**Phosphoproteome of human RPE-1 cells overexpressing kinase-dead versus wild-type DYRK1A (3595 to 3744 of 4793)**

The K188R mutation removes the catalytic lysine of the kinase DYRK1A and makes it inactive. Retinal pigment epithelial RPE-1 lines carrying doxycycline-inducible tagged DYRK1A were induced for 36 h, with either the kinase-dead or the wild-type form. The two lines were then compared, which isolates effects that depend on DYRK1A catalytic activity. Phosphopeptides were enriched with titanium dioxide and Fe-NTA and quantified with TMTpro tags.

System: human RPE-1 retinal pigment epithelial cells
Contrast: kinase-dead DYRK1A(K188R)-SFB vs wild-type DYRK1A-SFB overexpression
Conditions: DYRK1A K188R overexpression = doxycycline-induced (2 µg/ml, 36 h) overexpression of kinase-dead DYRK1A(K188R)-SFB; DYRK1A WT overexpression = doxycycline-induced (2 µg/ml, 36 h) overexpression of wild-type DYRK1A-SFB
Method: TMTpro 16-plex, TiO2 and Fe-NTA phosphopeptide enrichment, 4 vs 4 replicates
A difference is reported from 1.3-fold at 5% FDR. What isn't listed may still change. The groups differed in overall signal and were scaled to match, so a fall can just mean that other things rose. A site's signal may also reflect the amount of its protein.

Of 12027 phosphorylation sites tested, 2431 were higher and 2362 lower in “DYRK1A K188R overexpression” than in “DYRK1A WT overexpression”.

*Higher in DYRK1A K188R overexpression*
{"gene": "EPS8L2", "residue": "S217", "accession": "Q9H6S3", "fold": "1.6×", "replicates agreeing": "4/4"}
{"gene": "KNOP1", "residue": "S238", "accession": "Q1ED39", "fold": "1.6×", "replicates agreeing": "4/4"}
{"gene": "THOC2", "residue": "T1443", "accession": "Q8NI27", "fold": "1.6×", "replicates agreeing": "4/4"}
{"gene": "MKI67", "residue": "S1740", "accession": "P46013", "fold": "1.6×", "replicates agreeing": "4/4"}
{"gene": "BRIP1", "residue": "S990", "accession": "Q9BX63", "fold": "1.6×", "replicates agreeing": "4/4"}
{"gene": "CASP7", "residue": "S37", "accession": "P55210", "fold": "1.6×", "replicates agreeing": "4/4"}
{"gene": "PA2G4", "residue": "S361", "accession": "Q9UQ80", "fold": "1.6×", "replicates agreeing": "4/4"}
{"gene": "RFLNB", "residue": "S6", "accession": "Q8N5W9", "fold": "1.6×", "replicates agreeing": "4/4"}
{"gene": "ZNF687", "residue": "S433", "accession": "Q8N1G0", "fold": "1.6×", "replicates agreeing": "4/4"}
{"gene": "MARCKS", "residue": "T143", "accession": "P29966", "fold": "1.6×", "replicates agreeing": "4/4"}
{"gene": "PXDC1", "residue": "S150", "accession": "Q5TGL8", "fold": "1.6×", "replicates agreeing": "4/4"}
{"gene": "MACF1", "residue": "S4496", "accession": "Q9UPN3", "fold": "1.5×", "replicates agreeing": "4/4"}
{"gene": "SUFU", "residue": "S481", "accession": "Q9UMX1", "fold": "1.5×", "replicates agreeing": "4/4"}
{"gene": "TCOF1", "residue": "T533", "accession": "Q13428", "fold": "1.5×", "replicates agreeing": "4/4"}
{"gene": "H1-10", "residue": "S2", "accession": "Q92522", "fold": "1.5×", "replicates agreeing": "4/4"}
{"gene": "SMARCC1", "residue": "T335", "accession": "Q92922", "fold": "1.5×", "replicates agreeing": "4/4"}
{"gene": "NUCKS1", "residue": "S214", "accession": "Q9H1E3", "fold": "1.5×", "replicates agreeing": "4/4"}
{"gene": "SMARCAL1", "residue": "S112", "accession": "Q9NZC9", "fold": "1.5×", "replicates agreeing": "4/4"}
{"gene": "ZC3H3", "residue": "T464", "accession": "Q8IXZ2", "fold": "1.5×", "replicates agreeing": "4/4"}
{"gene": "EIF4B", "residue": "S504", "accession": "P23588", "fold": "1.5×", "replicates agreeing": "4/4"}
{"gene": "SVIP", "residue": "S46", "accession": "Q8NHG7", "fold": "1.5×", "replicates agreeing": "4/4"}
{"gene": "MANEAL", "residue": "S83", "accession": "Q5VSG8", "fold": "1.5×", "replicates agreeing": "4/4"}
{"gene": "IWS1", "residue": "S720", "accession": "Q96ST2", "fold": "1.5×", "replicates agreeing": "4/4"}
{"gene": "RANBP1", "residue": "S60", "accession": "C9JJ34", "fold": "1.5×", "replicates agreeing": "4/4"}
{"gene": "AKAP13", "residue": "S983", "accession": "Q12802", "fold": "1.5×", "replicates agreeing": "4/4"}
{"gene": "PABIR1", "residue": "T63", "accession": "Q96E09", "fold": "1.5×", "replicates agreeing": "4/4"}
{"gene": "ZBTB38", "residue": "S307", "accession": "Q8NAP3", "fold": "1.5×", "replicates agreeing": "4/4"}
{"gene": "TP53BP1", "residue": "S1426", "accession": "Q12888", "fold": "1.5×", "replicates agreeing": "4/4"}
{"gene": "H1-4", "residue": "S55", "accession": "P10412", "fold": "1.5×", "replicates agreeing": "4/4"}
{"gene": "CAD", "residue": "S1859", "accession": "P27708", "fold": "1.5×", "replicates agreeing": "4/4"}
{"gene": "TOPBP1", "residue": "S888", "accession": "Q92547", "fold": "1.5×", "replicates agreeing": "4/4"}
{"gene": "ACIN1", "residue": "S987", "accession": "Q9UKV3", "fold": "1.5×", "replicates agreeing": "4/4"}
{"gene": "RIMS2", "residue": "S463", "accession": "Q9UQ26", "fold": "1.5×", "replicates agreeing": "4/4"}
{"gene": "ZC3H4", "residue": "S1269", "accession": "Q9UPT8", "fold": "1.5×", "replicates agreeing": "4/4"}
{"gene": "mkl1", "residue": "S41", "accession": "W0Z7M9", "fold": "1.5×", "replicates agreeing": "4/4"}
{"gene": "PRPF8", "residue": "T2042", "accession": "Q6P2Q9", "fold": "1.5×", "replicates agreeing": "4/4"}
{"gene": "MARK2", "residue": "T596", "accession": "Q7KZI7", "fold": "1.5×", "replicates agreeing": "4/4"}
{"gene": "SMC5", "residue": "S35", "accession": "Q8IY18", "fold": "1.5×", "replicates agreeing": "4/4"}
{"gene": "CTPS1", "residue": "S574", "accession": "P17812", "fold": "1.5×", "replicates agreeing": "4/4"}
{"gene": "JMJD1C", "residue": "S652", "accession": "Q15652", "fold": "1.5×", "replicates agreeing": "4/4"}
{"gene": "ATF7IP", "residue": "S673", "accession": "Q6VMQ6", "fold": "1.5×", "replicates agreeing": "4/4"}
{"gene": "LMNA", "residue": "S12", "accession": "P02545", "fold": "1.5×", "replicates agreeing": "4/4"}
{"gene": "ZCCHC11", "residue": "S49", "accession": "X6R5G7", "fold": "1.5×", "replicates agreeing": "4/4"}
{"gene": "EXOC1", "residue": "T471", "accession": "Q9NV70", "fold": "1.5×", "replicates agreeing": "4/4"}
{"gene": "KLC2", "residue": "S589", "accession": "Q9H0B6", "fold": "1.5×", "replicates agreeing": "4/4"}
{"gene": "TOM1L1", "residue": "S321", "accession": "O75674", "fold": "1.5×", "replicates agreeing": "4/4"}
{"gene": "CUL4B", "residue": "T49", "accession": "Q13620", "fold": "1.5×", "replicates agreeing": "4/4"}
{"gene": "BUD13", "residue": "S126", "accession": "Q9BRD0", "fold": "1.5×", "replicates agreeing": "4/4"}
{"gene": "ABL2", "residue": "S817", "accession": "P42684", "fold": "1.5×", "replicates agreeing": "4/4"}
{"gene": "CEP170", "residue": "S1529", "accession": "Q5SW79", "fold": "1.5×", "replicates agreeing": "4/4"}
{"gene": "CDC42EP1", "residue": "S113", "accession": "Q00587", "fold": "1.5×", "replicates agreeing": "4/4"}
{"gene": "FHIP1B", "residue": "S859", "accession": "Q8N612", "fold": "1.5×", "replicates agreeing": "4/4"}
{"gene": "RPS5", "residue": "S142", "accession": "P46782", "fold": "1.5×", "replicates agreeing": "4/4"}
{"gene": "OSBPL11", "residue": "S177", "accession": "Q9BXB4", "fold": "1.5×", "replicates agreeing": "4/4"}
{"gene": "IKZF4", "residue": "S105", "accession": "Q9H2S9", "fold": "1.5×", "replicates agreeing": "4/4"}
{"gene": "IRS1", "residue": "S348", "accession": "P35568", "fold": "1.5×", "replicates agreeing": "4/4"}
{"gene": "NDE1", "residue": "S211", "accession": "Q9NXR1", "fold": "1.5×", "replicates agreeing": "4/4"}
{"gene": "RBM15", "residue": "S613", "accession": "Q96T37", "fold": "1.5×", "replicates agreeing": "4/4"}
{"gene": "CASC3", "residue": "S39", "accession": "O15234", "fold": "1.5×", "replicates agreeing": "4/4"}
{"gene": "PBRM1", "residue": "S505", "accession": "Q86U86", "fold": "1.5×", "replicates agreeing": "4/4"}
{"gene": "ARHGAP11A", "residue": "S318", "accession": "Q6P4F7", "fold": "1.5×", "replicates agreeing": "4/4"}
{"gene": "CARHSP1", "residue": "S52", "accession": "Q9Y2V2", "fold": "1.5×", "replicates agreeing": "4/4"}
{"gene": "DST", "residue": "S1382", "accession": "Q03001", "fold": "1.5×", "replicates agreeing": "4/4"}
{"gene": "JADE1", "residue": "S89", "accession": "Q6IE81", "fold": "1.5×", "replicates agreeing": "4/4"}
{"gene": "NEK4", "residue": "S563", "accession": "P51957", "fold": "1.5×", "replicates agreeing": "4/4"}
{"gene": "AKAP1", "residue": "S107", "accession": "Q92667", "fold": "1.5×", "replicates agreeing": "4/4"}
{"gene": "KMT2D", "residue": "S3620", "accession": "O14686", "fold": "1.5×", "replicates agreeing": "4/4"}
{"gene": "IWS1", "residue": "T721", "accession": "Q96ST2", "fold": "1.5×", "replicates agreeing": "4/4"}
{"gene": "FLII", "residue": "S856", "accession": "Q13045", "fold": "1.5×", "replicates agreeing": "4/4"}
{"gene": "GTF3C4", "residue": "S19", "accession": "Q9UKN8", "fold": "1.5×", "replicates agreeing": "4/4"}
{"gene": "GPR137C", "residue": "S230 and/or Y235 and/or S238", "accession": "Q8N3F9", "fold": "1.5×", "replicates agreeing": "4/4"}
{"gene": "TBC1D4", "residue": "S370", "accession": "O60343", "fold": "1.5×", "replicates agreeing": "4/4"}
{"gene": "CEP131", "residue": "S78", "accession": "Q9UPN4", "fold": "1.5×", "replicates agreeing": "4/4"}
{"gene": "GOLM1", "residue": "T255", "accession": "Q8NBJ4", "fold": "1.5×", "replicates agreeing": "4/4"}
{"gene": "MAML1", "residue": "T300", "accession": "Q92585", "fold": "1.5×", "replicates agreeing": "4/4"}

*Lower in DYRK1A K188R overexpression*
{"gene name": "TAOK1", "site": "T669", "accession": "Q7L7X3", "fold": "1.5×", "replicates agreeing": "4/4"}
{"gene name": "SEC22B", "site": "S175", "accession": "O75396", "fold": "1.5×", "replicates agreeing": "4/4"}
{"gene name": "CANX", "site": "S583", "accession": "P27824", "fold": "1.5×", "replicates agreeing": "4/4"}
{"gene name": "NCOR2", "site": "S939", "accession": "C9JFD3", "fold": "1.5×", "replicates agreeing": "4/4"}
{"gene name": "ABCC1", "site": "S930", "accession": "P33527", "fold": "1.5×", "replicates agreeing": "4/4"}
{"gene name": "MAST3", "site": "S146", "accession": "O60307", "fold": "1.5×", "replicates agreeing": "4/4"}
{"gene name": "LIMA1", "site": "S362", "accession": "Q9UHB6", "fold": "1.5×", "replicates agreeing": "4/4"}
{"gene name": "MIGA2", "site": "S276", "accession": "Q7L4E1", "fold": "1.5×", "replicates agreeing": "4/4"}
{"gene name": "RPRD2", "site": "S665", "accession": "Q5VT52", "fold": "1.5×", "replicates agreeing": "4/4"}
{"gene name": "ATXN2L", "site": "S449", "accession": "Q8WWM7", "fold": "1.5×", "replicates agreeing": "4/4"}
{"gene name": "ARHGAP23", "site": "S423", "accession": "Q9P227", "fold": "1.5×", "replicates agreeing": "4/4"}
{"gene name": "ABLIM3", "site": "S503", "accession": "O94929", "fold": "1.5×", "replicates agreeing": "4/4"}
{"gene name": "PSEN1", "site": "S275", "accession": "E7ES96", "fold": "1.5×", "replicates agreeing": "4/4"}
{"gene name": "RER1", "site": "S2", "accession": "O15258", "fold": "1.5×", "replicates agreeing": "4/4"}
{"gene name": "MYADM", "site": "S16", "accession": "Q96S97", "fold": "1.5×", "replicates agreeing": "4/4"}
{"gene name": "ZMYM4", "site": "S1547", "accession": "Q5VZL5", "fold": "1.5×", "replicates agreeing": "4/4"}
{"gene name": "STK11IP", "site": "S773", "accession": "Q8N1F8", "fold": "1.5×", "replicates agreeing": "4/4"}
{"gene name": "PPIP5K2", "site": "S38", "accession": "O43314", "fold": "1.5×", "replicates agreeing": "4/4"}
{"gene name": "KRI1", "site": "S628", "accession": "Q8N9T8", "fold": "1.5×", "replicates agreeing": "4/4"}
{"gene name": "KCNMA1", "site": "S782", "accession": "Q12791", "fold": "1.5×", "replicates agreeing": "4/4"}
{"gene name": "KRT8", "site": "S13", "accession": "P05787", "fold": "1.5×", "replicates agreeing": "4/4"}
{"gene name": "BMPR2", "site": "S863", "accession": "Q13873", "fold": "1.5×", "replicates agreeing": "4/4"}
{"gene name": "VARS", "site": "S446", "accession": "A0A140T936", "fold": "1.5×", "replicates agreeing": "4/4"}
{"gene name": "DIDO1", "site": "S809", "accession": "Q9BTC0", "fold": "1.5×", "replicates agreeing": "4/4"}
{"gene name": "MIEF1", "site": "S59", "accession": "B0QY95", "fold": "1.5×", "replicates agreeing": "4/4"}
{"gene name": "FLNA", "site": "T341", "accession": "P21333", "fold": "1.5×", "replicates agreeing": "4/4"}
{"gene name": "ZC3H13", "site": "S1017", "accession": "Q5T200", "fold": "1.5×", "replicates agreeing": "4/4"}
{"gene name": "BAZ2A", "site": "S1051", "accession": "Q9UIF9", "fold": "1.5×", "replicates agreeing": "4/4"}
{"gene name": "RPS18", "site": "T60", "accession": "P62269", "fold": "1.5×", "replicates agreeing": "4/4"}
{"gene name": "CLASP1", "site": "S727 and/or S731", "accession": "Q7Z460", "fold": "1.5×", "replicates agreeing": "4/4"}
{"gene name": "ZSWIM8", "site": "S48", "accession": "A7E2V4", "fold": "1.5×", "replicates agreeing": "4/4"}
{"gene name": "CALD1", "site": "S511", "accession": "Q05682", "fold": "1.5×", "replicates agreeing": "4/4"}
{"gene name": "NCOR2", "site": "S2256", "accession": "C9JFD3", "fold": "1.5×", "replicates agreeing": "4/4"}
{"gene name": "AAK1", "site": "S678", "accession": "Q2M2I8", "fold": "1.5×", "replicates agreeing": "4/4"}
{"gene name": "PRRC2A", "site": "S759", "accession": "P48634", "fold": "1.5×", "replicates agreeing": "4/4"}
{"gene name": "MYO18A", "site": "S164", "accession": "Q92614", "fold": "1.5×", "replicates agreeing": "4/4"}
{"gene name": "TP53BP1", "site": "S380", "accession": "Q12888", "fold": "1.5×", "replicates agreeing": "4/4"}
{"gene name": "RBBP6", "site": "S861", "accession": "Q7Z6E9", "fold": "1.5×", "replicates agreeing": "4/4"}
{"gene name": "RAB8A", "site": "T164", "accession": "P61006", "fold": "1.5×", "replicates agreeing": "4/4"}
{"gene name": "PARVA", "site": "S19", "accession": "Q9NVD7", "fold": "1.5×", "replicates agreeing": "4/4"}
{"gene name": "LRRFIP2", "site": "S309", "accession": "Q9Y608", "fold": "1.5×", "replicates agreeing": "4/4"}
{"gene name": "PHLDB2", "site": "S334", "accession": "Q86SQ0", "fold": "1.5×", "replicates agreeing": "4/4"}
{"gene name": "RRAS", "site": "S201", "accession": "P10301", "fold": "1.5×", "replicates agreeing": "4/4"}
{"gene name": "TMEM51", "site": "S133", "accession": "Q9NW97", "fold": "1.5×", "replicates agreeing": "4/4"}
{"gene name": "AHNAK2", "site": "S1997", "accession": "Q8IVF2", "fold": "1.5×", "replicates agreeing": "4/4"}
{"gene name": "RBM12B", "site": "S718", "accession": "Q8IXT5", "fold": "1.5×", "replicates agreeing": "4/4"}
{"gene name": "ACACA", "site": "S80", "accession": "Q13085", "fold": "1.5×", "replicates agreeing": "4/4"}
{"gene name": "TRPS1", "site": "S1085", "accession": "Q9UHF7", "fold": "1.5×", "replicates agreeing": "4/4"}
{"gene name": "EIF2S2", "site": "S67", "accession": "P20042", "fold": "1.5×", "replicates agreeing": "4/4"}
{"gene name": "ZNF106", "site": "S1026", "accession": "Q9H2Y7", "fold": "1.5×", "replicates agreeing": "4/4"}
{"gene name": "SKIC2", "site": "S255", "accession": "Q15477", "fold": "1.5×", "replicates agreeing": "4/4"}
{"gene name": "PKD2", "site": "S812", "accession": "Q13563", "fold": "1.5×", "replicates agreeing": "4/4"}
{"gene name": "PDHA1", "site": "S293", "accession": "P08559", "fold": "1.5×", "replicates agreeing": "4/4"}
{"gene name": "BCL2L12", "site": "S37", "accession": "Q9HB09", "fold": "1.5×", "replicates agreeing": "4/4"}
{"gene name": "FGD6", "site": "S697", "accession": "Q6ZV73", "fold": "1.5×", "replicates agreeing": "4/4"}
{"gene name": "SRRM2", "site": "S1083", "accession": "Q9UQ35", "fold": "1.5×", "replicates agreeing": "4/4"}
{"gene name": "HDLBP", "site": "S667", "accession": "Q00341", "fold": "1.5×", "replicates agreeing": "4/4"}
{"gene name": "SLC35A5", "site": "S419", "accession": "Q9BS91", "fold": "1.5×", "replicates agreeing": "4/4"}
{"gene name": "TLE3", "site": "T285", "accession": "Q04726", "fold": "1.5×", "replicates agreeing": "4/4"}
{"gene name": "UNC13B", "site": "S1251", "accession": "O14795", "fold": "1.5×", "replicates agreeing": "4/4"}
{"gene name": "FLNA", "site": "S310", "accession": "P21333", "fold": "1.5×", "replicates agreeing": "4/4"}
{"gene name": "PCNX1", "site": "S571", "accession": "Q96RV3", "fold": "1.5×", "replicates agreeing": "4/4"}
{"gene name": "CBLB", "site": "S484", "accession": "B5MC15", "fold": "1.5×", "replicates agreeing": "4/4"}
{"gene name": "PSEN1", "site": "S245", "accession": "E7ES96", "fold": "1.4×", "replicates agreeing": "4/4"}
{"gene name": "C11orf58", "site": "S17", "accession": "E9PM92", "fold": "1.4×", "replicates agreeing": "4/4"}
{"gene name": "NHSL3", "site": "S979", "accession": "Q9P206", "fold": "1.4×", "replicates agreeing": "4/4"}
{"gene name": "SPHK2", "site": "S387", "accession": "Q9NRA0", "fold": "1.4×", "replicates agreeing": "4/4"}
{"gene name": "AHNAK", "site": "S5749", "accession": "Q09666", "fold": "1.4×", "replicates agreeing": "4/4"}
{"gene name": "TMPO", "site": "T160", "accession": "P42167", "fold": "1.4×", "replicates agreeing": "4/4"}
{"gene name": "PLXNB2", "site": "S1570", "accession": "O15031", "fold": "1.4×", "replicates agreeing": "4/4"}
{"gene name": "RASAL2", "site": "T620", "accession": "Q9UJF2", "fold": "1.4×", "replicates agreeing": "4/4"}
{"gene name": "PCYT1A", "site": "T325", "accession": "P49585", "fold": "1.4×", "replicates agreeing": "4/4"}
{"gene name": "NRBP1", "site": "T433", "accession": "Q9UHY1", "fold": "1.4×", "replicates agreeing": "4/4"}
{"gene name": "DCP1A", "site": "S525", "accession": "Q9NPI6", "fold": "1.4×", "replicates agreeing": "4/4"}
{"gene name": "SLC4A7", "site": "T1167", "accession": "Q9Y6M7", "fold": "1.4×", "replicates agreeing": "4/4"}